## Mus musculus Sypl1 (Synaptophysin-like protein 1) (entries 1 to 155 of 310)

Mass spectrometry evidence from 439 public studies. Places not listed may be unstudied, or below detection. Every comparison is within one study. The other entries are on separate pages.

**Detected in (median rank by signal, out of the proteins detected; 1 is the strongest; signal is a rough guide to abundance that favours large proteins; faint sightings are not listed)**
small intestine | #200 of 6900 (1 study)
gonadal white adipocytes | #240 of 7600 (1 study)
peritoneal mast cells | #210 of 4700 (1 study)
liver sinusoidal endothelial cells | #340 of 6500 (1 study)
glomerular endothelial cells | #270 of 4000 (1 study)
gonadal white adipose tissue | #140 of 1000 (1 study)
nucleus pulposus | #300 of 4300 (1 study)
kidney glomerulus | #440 of 8800 (1 study)
Paneth cells | #340 of 4600 (1 study)
liver-recruited macrophages | #350 of 4600 (1 study)
superior mesenteric artery | #260 of 2400 (1 study)
germinal vesicle oocytes | #340 of 3800 (2 studies, 230 to 450)
Paneth cells (Mus musculus with Salmonella enterica) | #380 of 4600 (1 study)
circle of Willis | #380 of 4000 (1 study)
skeletal muscle endothelial cells | #180 of 810 (1 study)
mini-oocytes | #490 of 6000 (1 study)
MII oocytes | #460 of 5200 (3 studies, 330 to 850)
intestinal epithelial cells | #610 of 7300 (1 study)
brain endothelial cells | #460 of 3700 (6 studies, 100 to 2000)
morula | #400 of 2400 (4 studies, 180 to 890)
cerebral microvessels | #400 of 2300 (1 study)
glomeruli | #880 of 9700 (1 study)
cancer-associated fibroblasts | #670 of 5500 (1 study)
quadriceps muscle | #600 of 4200 (2 studies, 500 to 700)
pancreatic cancer cells | #780 of 7100 (1 study)
subcutaneous white adipose tissue | #770 of 6900 (2 studies, 650 to 900)
sperm | #610 of 4200 (3 studies, 90 to 2100)
oocytes | #570 of 3600 (5 studies, 76 to 1200)
glomerulus | #620 of 4100 (2 studies, 150 to 1100)
1-cell embryo | #440 of 2000 (2 studies, 440 to 450)
heart endothelial cells | #280 of 820 (1 study)
late 1-cell embryo | #720 of 5200 (2 studies, 570 to 870)
late 2-cell embryo | #720 of 5200 (2 studies, 720 to 730)
stomach | #910 of 8000 (2 studies, 760 to 1100)
2-cell embryo | #440 of 1800 (2 studies, 400 to 480)
cultured microglia | #870 of 7000 (1 study)
lung | #760 of 5400 (14 studies, middle half 640 to 1700)
8-cell embryo | #460 of 1900 (4 studies, 240 to 870)
metaphase II oocytes | #430 of 1600 (1 study)
bone marrow-derived macrophages (Mus musculus with Mycobacterium avium) | #490 of 2100 (1 study)
tenocytes | #850 of 6200 (1 study)
brown adipose tissue | #770 of 4500 (10 studies, middle half 610 to 1600)
microglia | #900 of 6000 (9 studies, middle half 580 to 1500)
peritoneal exudate cells | #820 of 4700 (1 study)
gastrocnemius muscle | #690 of 3400 (5 studies, 510 to 880)
full-grown oocytes | #680 of 3200 (2 studies, 660 to 710)
thoracic aorta | #1100 of 7900 (1 study)
4-cell embryo | #510 of 1700 (4 studies, 240 to 810)
Hoxb8-derived neutrophils | #770 of 3900 (1 study)
C2C12 myotubes | #760 of 3700 (4 studies, 370 to 2200)
cardiac outflow tract | #1000 of 6200 (1 study)
subcutaneous adipose tissue | #1000 of 6200 (2 studies, 300 to 1800)
podocytes | #970 of 5500 (2 studies, 660 to 1300)
peritoneal macrophages | #1100 of 6800 (1 study)
mesangial cells | #790 of 3500 (1 study)
Hoxb8-derived macrophages | #990 of 5100 (2 studies, 830 to 1200)
distal colon | #1100 of 6000 (1 study)
extensor digitorum longus muscle | #830 of 3400 (2 studies, 690 to 960)
dorsal root ganglion | #1300 of 7900 (3 studies, 820 to 1700)
prostate | #810 of 3100 (2 studies, 710 to 920)
pancreas | #1300 of 7400 (2 studies, 650 to 1900)
tendon | #910 of 3600 (1 study)
proximal colon | #1200 of 5900 (1 study)
kidney tubules | #1200 of 6100 (2 studies, 970 to 1400)
testis | #1200 of 5900 (7 studies, 990 to 3800)
brainstem | #1100 of 5000 (2 studies, 460 to 1800)
gastric epithelial cells | #1100 of 4400 (1 study)
marginal zone B cells | #1100 of 4900 (1 study)
IMG microglial cells | #1500 of 8100 (1 study)
splenic marginal zone B cells | #1100 of 4900 (1 study)
preosteoclasts | #1200 of 5600 (1 study)
ileum | #1300 of 6100 (1 study)
intestine | #1300 of 6000 (4 studies, 470 to 1500)
aorta | #1000 of 3600 (3 studies, 680 to 1400)
paw skin | #1400 of 6900 (2 studies)
liver endothelial cells | #1100 of 4100 (1 study)
visceral adipose tissue | #1400 of 6300 (2 studies, 250 to 2500)
spinal cord macrophages | #1600 of 8400 (1 study)
skeletal muscle | #1000 of 3200 (10 studies, middle half 510 to 1200)
Hoxb8-FL cells | #910 of 2600 (1 study)
mIMCD3 cells | #1300 of 5400 (1 study)
kidney | #1300 of 5100 (23 studies, middle half 810 to 1400)
alveolar macrophages | #1200 of 4000 (1 study)
intestinal organoids | #1200 of 4600 (3 studies, 1000 to 1400)
jejunum | #1400 of 5400 (3 studies, 930 to 1800)
spinal cord | #1100 of 3500 (3 studies, 1100 to 1500)
skeletal muscle fibers | #760 of 1700 (2 studies, 620 to 890)
splenic red pulp macrophages | #1500 of 6400 (1 study)
saliva | #980 of 2700 (1 study)
blastocyst | #1100 of 3100 (4 studies, 360 to 1800)
colon epithelium (Mus musculus with Citrobacter rodentium) | #1600 of 6300 (1 study)
MH22a cells | #1600 of 6300 (1 study)
soleus muscle | #1200 of 3500 (6 studies, 430 to 1600)
natural killer cells | #1400 of 4600 (1 study)
tibialis anterior muscle | #1100 of 3000 (1 study)
B cells | #1400 of 4700 (2 studies, 1000 to 1900)
Hoxb8 progenitor cells | #1500 of 4800 (1 study)
muscle-tendon junction | #1200 of 3400 (1 study)
BV-2 cells | #1700 of 6100 (4 studies, 1000 to 3300)
bone marrow-derived macrophages | #1500 of 5100 (9 studies, middle half 1200 to 2200)
rectus femoris muscle | #1100 of 2700 (1 study)
activated B cells | #1900 of 7800 (2 studies, 1400 to 2500)
AML cells | #1600 of 5600 (1 study)
sciatic nerve | #1800 of 6700 (4 studies, 1700 to 2500)
lung neutrophils | #1400 of 4000 (2 studies, 460 to 2300)
flexor digitorum brevis muscle | #910 of 1700 (1 study)
lineage-negative bone marrow cells | #1400 of 4000 (1 study)
leukemia stem cells | #1700 of 6100 (2 studies, 1300 to 2200)
spleen B cells | #1700 of 5900 (2 studies, 1500 to 2000)
embryo | #1700 of 5400 (2 studies, 470 to 2900)
cecum | #1500 of 4200 (1 study)
small intestine epithelium | #1500 of 4200 (2 studies, 1100 to 1900)
epididymal white adipose tissue | #1600 of 4800 (3 studies, 450 to 2300)
bone marrow | #1800 of 5700 (2 studies, 1000 to 2600)
C2C12 cells | #1800 of 6100 (2 studies, 1000 to 2700)
lymph node fibroblastic reticular cells | #1200 of 2800 (1 study)
left ventricle | #1700 of 4800 (3 studies, 1100 to 1800)
round spermatids | #1900 of 6100 (2 studies, 1200 to 2600)
J774A.1 cells | #1900 of 5900 (1 study)
colon | #1500 of 3700 (10 studies, middle half 1100 to 1800)
pancreatic epithelial cells | #1800 of 5400 (1 study)
thymus | #2200 of 7900 (2 studies, 1800 to 2600)
corpus callosum | #1800 of 5100 (2 studies, 530 to 3000)
lung tumor | #1900 of 5500 (1 study)
spleen | #2200 of 7800 (8 studies, middle half 1500 to 3100)
synovial fluid | #1100 of 2000 (1 study)
triceps brachii muscle | #1100 of 2000 (1 study)
pancreatic cancer organoids | #1900 of 5100 (1 study)
GT1-7 cells | #1600 of 3700 (1 study)
ovary | #2200 of 6900 (2 studies, 1300 to 3000)
adipose tissue | #2100 of 6500 (1 study)
back skin dermis | #1200 of 1900 (1 study)
BMA3.1A7 cells | #2000 of 5500 (1 study)
heart | #1800 of 4500 (17 studies, middle half 1200 to 2200)
embryonic fibroblasts | #2200 of 6400 (16 studies, middle half 1300 to 2500)
right ventricle | #1900 of 4900 (3 studies, 1700 to 3500)
blood myeloid cells | #2100 of 6000 (1 study)
osteoclasts | #1600 of 3500 (1 study)
bEnd.3 cells | #2000 of 5300 (2 studies, 1700 to 2300)
lens fiber cells | #1300 of 2300 (1 study)
MutuDC cells | #2300 of 6400 (1 study)
muscle stem cells | #2200 of 5900 (2 studies, 1800 to 2600)
hepatocytes | #2100 of 5300 (4 studies, 1000 to 3300)
cerebellum | #2200 of 6000 (4 studies, 860 to 2900)
calvarial osteoblasts | #2000 of 4800 (1 study)
EpH4 cells | #1300 of 1800 (1 study)
CLU177 cells | #1900 of 4100 (1 study)
submandibular gland | #1800 of 3900 (1 study)
striatum | #2500 of 6700 (4 studies, 1400 to 4700)
ear dermis | #1400 of 2000 (1 study)
liver | #2300 of 5700 (42 studies, middle half 1800 to 3100)
bone marrow neutrophils | #1900 of 3700 (2 studies, 1500 to 2300)
Ba/F3 cells | #2400 of 5700 (1 study)
neural retina | #2300 of 5300 (1 study)
muscle | #1800 of 3500 (1 study)